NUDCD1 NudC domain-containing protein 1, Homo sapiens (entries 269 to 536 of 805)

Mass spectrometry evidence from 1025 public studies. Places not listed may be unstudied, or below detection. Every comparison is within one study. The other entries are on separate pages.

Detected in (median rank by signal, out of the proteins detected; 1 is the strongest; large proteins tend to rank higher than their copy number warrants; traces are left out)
* LOUCY cells: rank 1300 of 3600 (1 study)
* MRC-5 cells (Homo sapiens with Simian adenovirus Y25 with Severe acute respiratory syndrome coronavirus 2): rank 1700 of 5900 (1 study)
* embryoid bodies: rank 1900 of 7200 (1 study)
* MM6 cells: rank 1700 of 5900 (1 study)
* CHME3 cells: rank 1400 of 3800 (1 study)
* HMy2.C1R cells: rank 2000 of 7700 (1 study)
* luminal progenitor cells: rank 1700 of 5800 (1 study)
* ovarian tumor: rank 1900 of 7300 (3 studies, 690 to 2000)
* Huh1 cells: rank 1700 of 5900 (2 studies, 1000 to 2400)
* bone marrow mesenchymal progenitor cells: rank 1300 of 3500 (1 study)
* 92-1 cells: rank 1200 of 2900 (1 study)
* BxPC-3 cells: rank 1300 of 3300 (3 studies, 1000 to 1300)
* Ewing sarcoma xenograft tumors (Homo sapiens with Mus musculus): rank 1700 of 5600 (1 study)
* Caco-2 cells: rank 1600 of 4900 (6 studies, 120 to 2600)
* JJN-3 cells: rank 2100 of 8400 (1 study)
* OKF6/TERT1 cells: rank 1500 of 4100 (1 study)
* MO3.13 cells: rank 1300 of 3200 (1 study)
* meibomian gland carcinoma cells: rank 1400 of 3800 (1 study)
* HEK293T cells (Homo sapiens with Severe acute respiratory syndrome coronavirus 2): rank 1700 of 5200 (1 study)
* HMEC-1 cells: rank 1300 of 3300 (1 study)
* CaOV3 cells: rank 1600 of 5000 (1 study)
* MOLT-16 cells: rank 1400 of 3400 (1 study)
* Caki-1 cells: rank 1200 of 2800 (2 studies)
* Hep3B2.1-7 cells: rank 1900 of 6600 (1 study)
* iPSC-derived neurons: rank 1900 of 6800 (6 studies, 1500 to 2700)
* PEER cells: rank 1400 of 3400 (1 study)
* BT40 cells: rank 1600 of 4600 (1 study)
* THP-1 cells: rank 1700 of 5000 (16 studies, middle half 1600 to 2200)
* DAOY cells: rank 1800 of 5900 (2 studies, 1600 to 2000)
* TT cells: rank 2100 of 8100 (1 study)
* DLD-1 cells: rank 1500 of 4200 (8 studies, middle half 1400 to 1900)
* BT-20 cells: rank 1800 of 6000 (2 studies, 1500 to 2200)
* BE(2)-C cells: rank 1800 of 5400 (2 studies, 1400 to 2100)
* epidermis: rank 1200 of 2400 (2 studies, 1100 to 1300)
* SK-MEL-28 cells: rank 2500 of 11000 (1 study)
* PANC-1 and stellate cell co-culture: rank 1100 of 2200 (1 study)
* NCI-H1975 cells: rank 2100 of 7900 (1 study)
* NBL-S cells: rank 1500 of 3900 (1 study)
* OCI-AML3 cells: rank 1600 of 4300 (3 studies, 1400 to 1600)
* stem cell-derived cardiomyocyte aggregates: rank 1500 of 4000 (1 study)
* Hs 766T cells: rank 1200 of 2400 (2 studies, 890 to 1500)
* OE19 cells: rank 1400 of 3200 (1 study)
* SKOV3-IP1 cells: rank 1900 of 6300 (1 study)
* HCT-15 cells: rank 1800 of 5400 (1 study)
* HMC3 cells: rank 2200 of 8100 (2 studies, 1400 to 2900)
* cerebral organoids: rank 1900 of 6100 (7 studies, 1400 to 2600)
* Mono-Mac-6 cells: rank 1900 of 6000 (1 study)
* mammary xenograft tumor (Homo sapiens with Mus musculus): rank 2200 of 8100 (1 study)
* 2102Ep cells: rank 1400 of 3200 (1 study)
* NCI-H23 cells: rank 1800 of 5400 (2 studies, 1500 to 2100)
* HepG2 cells: rank 1900 of 6400 (18 studies, middle half 1500 to 2300)
* astrocytes: rank 1500 of 4000 (3 studies, 1200 to 2500)
* SD-1 cells: rank 1800 of 5700 (1 study)
* patient-derived tumoroids: rank 2000 of 6600 (1 study)
* pleura: rank 1800 of 5500 (1 study)
* pericytes: rank 2000 of 6500 (1 study)
* HK-2 cells (Homo sapiens with Severe acute respiratory syndrome coronavirus 2): rank 1600 of 4300 (1 study)
* rectal cancer: rank 1600 of 4000 (1 study)
* LN-229 cells: rank 1300 of 2900 (1 study)
* Caki-2 cells: rank 1400 of 3300 (1 study)
* fibroblasts (Homo sapiens with Human betaherpesvirus 5): rank 2000 of 6900 (1 study)
* HSB-2 cells: rank 1400 of 3300 (1 study)
* iPS cells: rank 1500 of 3800 (4 studies, 1000 to 1800)
* urothelial tumor cells: rank 1500 of 3700 (1 study)
* LNCaP AI cells: rank 2000 of 6700 (1 study)
* OPM-2 cells: rank 2200 of 8100 (1 study)
* mesenchymal stem cells: rank 2000 of 6300 (3 studies, 1300 to 2200)
* iPSC-derived cardiomyocytes: rank 2000 of 6100 (6 studies, 1000 to 4100)
* LS174T cells: rank 1700 of 4700 (2 studies, 1500 to 1900)
* P12-ICHIKAWA cells: rank 1400 of 3300 (1 study)
* KM12L4a cells: rank 1900 of 5600 (1 study)
* CD34+ hematopoietic stem/progenitor cells: rank 2100 of 7000 (1 study)
* HepAD38 cells: rank 1700 of 4400 (1 study)
* NCH82 cells: rank 1300 of 2600 (1 study)
* TIG-3 cells: rank 2100 of 6700 (1 study)
* KMS-34 cells: rank 1700 of 4700 (1 study)
* HD-MB03 cells: rank 1700 of 4300 (2 studies, 1000 to 2300)
* A549 cells (Homo sapiens with Severe acute respiratory syndrome coronavirus 2): rank 1600 of 4100 (4 studies, 1400 to 3000)
* iPSC-derived cortical neurons: rank 1900 of 5500 (2 studies, 1800 to 1900)
* CFPAC-1 cells: rank 1200 of 2200 (2 studies, 910 to 1500)
* UMRC-2 cells: rank 1200 of 2400 (1 study)
* MelJuSo cells: rank 1800 of 5000 (2 studies, 1600 to 2000)
* A549-ACE2 cells (Homo sapiens with Severe acute respiratory syndrome-related coronavirus): rank 1900 of 5700 (1 study)
* hESC-derived organoids: rank 2200 of 7200 (1 study)
* CD4+ CAR-T cells: rank 1800 of 5100 (1 study)
* exocrine pancreas: rank 2100 of 6700 (1 study)
* Capan-2 cells: rank 1300 of 2400 (3 studies, 1200 to 1700)
* JeKo-1 cells: rank 1900 of 5500 (1 study)
* breast tumor: rank 1700 of 4400 (4 studies, 570 to 2100)
* kidney: rank 2100 of 6400 (1 study)
* organotypic epidermis: rank 2100 of 6700 (1 study)
* THP-1 cells (Homo sapiens with Mycobacterium marinum): rank 1400 of 3100 (1 study)
* HFFF-TERT fibroblasts (Homo sapiens with Human betaherpesvirus 5): rank 2200 of 7000 (2 studies, 2100 to 2300)
* cardiac organoids: rank 1900 of 5100 (2 studies, 1300 to 2400)
* pericytes (Homo sapiens with Human immunodeficiency virus 1 with Severe acute respiratory syndrome coronavirus 2): rank 2100 of 6500 (1 study)
* Purkinje cells: rank 1500 of 3400 (1 study)
* WM-266-4 cells: rank 1300 of 2500 (1 study)
* cervical squamous cell carcinoma cells: rank 2100 of 6300 (1 study)
* stem cell-derived islets: rank 1800 of 4700 (1 study)
* OVSAHO cells: rank 1900 of 5000 (1 study)
* HCC1937 cells: rank 1700 of 4100 (1 study)
* Caco-2 cells (Homo sapiens with Severe acute respiratory syndrome coronavirus 2): rank 1900 of 5200 (3 studies, 1600 to 2300)
* VCaP cells: rank 2100 of 6300 (2 studies, 2000 to 2200)
* RT-112 cells: rank 1300 of 2600 (1 study)
* pelvis bone marrow: rank 2000 of 5500 (1 study)
* diffuse intrinsic pontine glioma cells: rank 1400 of 2600 (1 study)
* HEK293A cells: rank 1800 of 4400 (1 study)
* A549-ACE2 cells (Homo sapiens with Severe acute respiratory syndrome coronavirus 2): rank 2000 of 5700 (3 studies, 1000 to 2300)
* DKFZ-BT40 cells: rank 2000 of 5600 (1 study)
* KM12 cells: rank 2000 of 5500 (2 studies)
* 786-O cells: rank 1200 of 2200 (1 study)
* intrahepatic cholangiocarcinoma cell lines: rank 1400 of 2700 (1 study)
* MIA PaCa-2 cells: rank 1900 of 5200 (9 studies, middle half 1800 to 2500)
* dental pulp stem cells: rank 1800 of 4400 (1 study)
* HFF-1 cells: rank 1800 of 4700 (4 studies, 1400 to 2800)
* RPTEC/TERT1 cells: rank 1600 of 3300 (2 studies, 1400 to 1700)
* A549-ACE2 cells: rank 2000 of 5700 (3 studies, 1200 to 2300)
* T47D cells: rank 1900 of 4800 (7 studies, 1300 to 2100)
* ERα-CALUX cells: rank 1900 of 4700 (1 study)
* pancreatic duct-like organoids: rank 1900 of 5200 (2 studies, 1900 to 2000)
* colorectal adenoma: rank 2000 of 5200 (2 studies, 880 to 3000)
* ChiPS4 cells: rank 1700 of 3900 (1 study)
* lung tumor: rank 2000 of 5700 (4 studies, 1100 to 2400)
* OECM-1 cells: rank 2200 of 6700 (1 study)
* U-87 MG cells: rank 2400 of 7900 (2 studies, 1700 to 3100)
* HEK293 Flp-In cells: rank 2500 of 8400 (1 study)
* peripheral blood leukocytes: rank 1700 of 4100 (1 study)
* bronchial epithelial cells (Homo sapiens with Severe acute respiratory syndrome coronavirus 2): rank 2000 of 5400 (1 study)
* glioblastoma cells: rank 2300 of 6800 (4 studies, 1500 to 3200)
* HPDE cells: rank 1400 of 2500 (1 study)
* sperm: rank 1900 of 5000 (5 studies, 1400 to 2500)
* acute myeloid leukemia cells: rank 1800 of 4300 (1 study)
* medulloblastoma: rank 2400 of 7700 (2 studies, 1800 to 3000)
* WI-38 cells: rank 1400 of 2500 (1 study)
* induced neurons: rank 2100 of 5900 (5 studies, 1100 to 2700)
* liver metastasis: rank 2300 of 7000 (1 study)
* UPMM2 cells: rank 1500 of 3000 (1 study)
* fibroblasts: rank 2300 of 6800 (5 studies, 2100 to 2800)
* HFF-1 cells (Homo sapiens with Monkeypox virus): rank 1500 of 3000 (1 study)
* dermal lymphatic endothelial cells: rank 1900 of 4600 (1 study)
* lung: rank 2400 of 7300 (4 studies, 1500 to 3700)
* myotubes: rank 1600 of 3500 (2 studies, 1300 to 2000)
* LNCaP cells: rank 2200 of 6300 (5 studies, 1700 to 2800)
* MRC-5 cells: rank 1900 of 4700 (2 studies, 1800 to 2000)
* mature monocyte-derived dendritic cells (Homo sapiens with human herpesvirus 2): rank 1700 of 3800 (1 study)
* jejunal enteroids: rank 2300 of 6700 (1 study)
* pericytes (Homo sapiens with Severe acute respiratory syndrome coronavirus 2): rank 2300 of 6500 (1 study)
* LGG275 astrocytoma cells: rank 2100 of 5300 (1 study)
* keratinocytes: rank 1800 of 4200 (5 studies, 1100 to 2800)
* foreskin fibroblasts: rank 2400 of 7200 (1 study)
* Huh7 cells: rank 2400 of 7500 (8 studies, middle half 1800 to 3600)
* ARPE-19 cells: rank 2300 of 6600 (2 studies, 2000 to 2600)
* NCI-H292 cells: rank 2200 of 6000 (1 study)
* CD8+ T cells: rank 1500 of 2900 (1 study)
* ventricular zone: rank 1400 of 2600 (1 study)
* brain organoids (Homo sapiens with Oropouche virus): rank 2100 of 5200 (1 study)
* pancreatic islets: rank 2200 of 5800 (2 studies, 1800 to 2600)
* exocrine pancreas parenchyma: rank 2200 of 5900 (1 study)
* MNT-1 cells: rank 2200 of 5800 (2 studies, 2100 to 2300)
* metastatic pancreatic ductal adenocarcinoma tumor: rank 2400 of 7000 (1 study)
* placenta: rank 1400 of 2500 (1 study)
* prostate cancer organoids: rank 2400 of 7100 (1 study)
* midbrain organoids: rank 2300 of 6300 (1 study)
* LX-2 cells: rank 2500 of 7300 (2 studies, 2100 to 2800)
* dermal fibroblasts: rank 2200 of 5700 (6 studies, 2000 to 2900)
* naive T cells: rank 2100 of 5400 (1 study)
* SK-N-SH cells (Homo sapiens with Severe acute respiratory syndrome coronavirus 2): rank 2000 of 4600 (1 study)
* peripheral blood leukemia cells: rank 2200 of 5600 (3 studies, 1900 to 2400)
* skull: rank 1900 of 4200 (2 studies, 990 to 2800)
* H4 neuroglioma cells: rank 1700 of 3500 (1 study)
* intestinal epithelial cell monolayers: rank 2100 of 5500 (1 study)
* SCC61 cells: rank 1700 of 3300 (1 study)
* KGN cells: rank 1900 of 4100 (3 studies, 1500 to 2500)
* HFF-1 cells (Homo sapiens with Human betaherpesvirus 5): rank 2100 of 5100 (1 study)
* HEK293 cells: rank 2400 of 6700 (38 studies, middle half 2000 to 2800)
* RPMI-8226 cells: rank 2300 of 6200 (2 studies, 1600 to 3000)
* NT2-D1 cells: rank 2000 of 4800 (1 study)
* BJ fibroblasts: rank 1500 of 2500 (1 study)
* cortical plate: rank 1500 of 2600 (1 study)
* prostate cancer cells: rank 2700 of 8400 (2 studies, 1800 to 3600)
* chronic lymphocytic leukemia cells: rank 1800 of 3800 (3 studies, 1500 to 2600)
* THP-1 macrophages: rank 2100 of 4900 (7 studies, 1500 to 3100)
* Burkitt lymphoma tumor: rank 2100 of 4900 (1 study)
* SUP-T1 cells: rank 1700 of 3100 (1 study)
* articular chondrocytes: rank 2500 of 7200 (1 study)
* colorectal tumor: rank 2300 of 6100 (3 studies, 2000 to 2400)
* iPSC-derived retinal pigment epithelium: rank 2600 of 7600 (1 study)
* SK-N-SH cells (Homo sapiens with Japanese encephalitis virus): rank 1700 of 3200 (1 study)
* granulosa cells: rank 2200 of 5200 (2 studies, 2000 to 2300)
* bronchial epithelial cells: rank 2200 of 5500 (1 study)
* glioblastoma stem cells: rank 1800 of 3400 (1 study)
* pelvis: rank 2200 of 5400 (1 study)
* LM3 cells: rank 2200 of 5300 (1 study)
* memory T cells: rank 2200 of 5500 (1 study)
* neural progenitor cells: rank 2600 of 7300 (3 studies, 1300 to 2800)
* trophectoderm stem cells: rank 1700 of 3000 (1 study)
* podocytes: rank 1600 of 2900 (1 study)
* skull bone marrow: rank 2000 of 4300 (1 study)
* skin fibroblasts: rank 2000 of 4300 (8 studies, middle half 1600 to 2200)
* tumor: rank 2400 of 6200 (1 study)
* 293T cells (Homo sapiens with Severe acute respiratory syndrome coronavirus 2): rank 2600 of 7600 (1 study)
* bone marrow leukemic blasts: rank 1400 of 2200 (1 study)
* OMM2.5 cells: rank 1800 of 3400 (1 study)
* renal proximal tubular epithelial cells (Homo sapiens with BK polyomavirus): rank 2600 of 7500 (1 study)
* RC-K8 cells: rank 2700 of 7800 (1 study)
* hepatic progenitor cells: rank 1800 of 3400 (1 study)
* HGEK-16 gingival keratinocytes (Homo sapiens with Aggregatibacter actinomycetemcomitans): rank 1800 of 3300 (1 study)
* cortical organoids: rank 2100 of 4900 (4 studies, 1300 to 2300)
* enteroids: rank 2400 of 6300 (1 study)
* melanoma: rank 2600 of 7300 (3 studies, 660 to 2700)
* HEK293T cells: rank 2300 of 5500 (39 studies, middle half 1900 to 2700)
* 3D bone model: rank 1800 of 3300 (1 study)
* colon organoids: rank 2300 of 5400 (2 studies, 2200 to 2300)
* HaCaT cells: rank 2600 of 7100 (4 studies, 1900 to 2900)
* pancreatic stroma: rank 2300 of 5300 (1 study)
* SNU-387 cells: rank 2500 of 6300 (2 studies, 1400 to 3500)
* HLE-B3 cells: rank 2100 of 4600 (1 study)
* SK-OV-3 cells: rank 2200 of 4800 (3 studies, 1500 to 2200)
* coronary artery smooth muscle cells: rank 2000 of 4000 (1 study)
* BT12 cells: rank 1500 of 2400 (1 study)
* TEX cells: rank 2600 of 6800 (1 study)
* bronchial epithelial cells (Homo sapiens with Severe acute respiratory syndrome-related coronavirus): rank 2300 of 5400 (1 study)
* retinal pigment epithelium: rank 2700 of 7100 (1 study)
* iPSC-derived midbrain dopaminergic neurons: rank 2600 of 6800 (2 studies, 2000 to 3200)
* THP-1 macrophages (Homo sapiens with Vaccinia virus): rank 2700 of 7200 (1 study)
* lung adenocarcinoma cells: rank 2700 of 7100 (2 studies, 1900 to 3500)
* HaCaT cells (Homo sapiens with Human alphaherpesvirus 1): rank 2400 of 5800 (1 study)
* ovarian carcinoma: rank 2100 of 4400 (1 study)
* H4 cells: rank 2300 of 5100 (1 study)
* AML blasts: rank 2400 of 5800 (2 studies, 2000 to 2800)
* iPSC-derived microglia: rank 2600 of 6700 (2 studies, 2300 to 3000)
* neural stem cell spheroids: rank 1600 of 2600 (1 study)
* SK-N-SH cells (Homo sapiens with West Nile virus): rank 1800 of 3200 (1 study)
* HGEK-16 gingival keratinocytes (Homo sapiens with Aggregatibacter aphrophilus): rank 1900 of 3300 (1 study)
* CD4+CCR6+ T cells: rank 2300 of 5000 (1 study)
* myoblasts: rank 1700 of 2700 (2 studies, 1200 to 2200)
* nasal mucosa: rank 2000 of 4000 (1 study)
* hepatic stellate cells: rank 2600 of 6400 (1 study)
* HGEK-16 gingival keratinocytes (Homo sapiens with Aggregatibacter aphrophilus with Aggregatibacter actinomycetemcomitans): rank 1900 of 3300 (1 study)
* SQ20B cells: rank 1900 of 3200 (1 study)
* cytotrophoblast progenitor cells: rank 1800 of 2900 (1 study)
* pancreatic tumor: rank 3000 of 8200 (2 studies, 2300 to 3700)
* iPSC-derived podocytes: rank 1900 of 3400 (1 study)
* H1944 cells: rank 1700 of 2700 (1 study)
* aortic smooth muscle cells: rank 2400 of 5300 (1 study)
* OV231 cells: rank 2800 of 7200 (1 study)
* renal proximal tubular epithelial cells: rank 2900 of 7500 (1 study)
* urothelial tumoroids: rank 2000 of 3800 (1 study)
* NB4 cells: rank 2300 of 4900 (2 studies, 2000 to 2600)
* pluripotent stem cell-derived neurons: rank 2100 of 4100 (1 study)
* SK-N-SH cells: rank 1900 of 3300 (1 study)
* IMR-32 cells: rank 1900 of 3200 (1 study)
* fibroblasts (Homo sapiens with Murine respirovirus): rank 2800 of 7300 (1 study)
* medulloblastoma tumor: rank 3000 of 8300 (1 study)
* astrocytes (Homo sapiens with Severe acute respiratory syndrome coronavirus 2): rank 2500 of 5600 (1 study)
* HBEC3-KT cells: rank 2300 of 4600 (1 study)
* Ishikawa cells: rank 2500 of 5400 (2 studies)
* olfactory mucosa: rank 2000 of 3300 (1 study)
* iPSC-derived astrocytes (Homo sapiens with JC polyomavirus): rank 3000 of 7600 (1 study)
* CD34+ bone marrow cells: rank 2200 of 4100 (1 study)
* prefrontal cortex: rank 3100 of 8500 (1 study)
* peripheral blood AML blasts: rank 2500 of 5500 (1 study)
* vertebra: rank 2600 of 5700 (1 study)
* 293T cells: rank 2500 of 5400 (2 studies, 2200 to 2800)
* head and neck squamous cell carcinoma tumor: rank 3300 of 9200 (1 study)
* Flp-In 293 cells: rank 3000 of 7700 (1 study)
* iPSC-derived endothelial cells: rank 2800 of 6700 (1 study)
* monocyte-derived macrophages: rank 2600 of 5800 (5 studies, 2500 to 3300)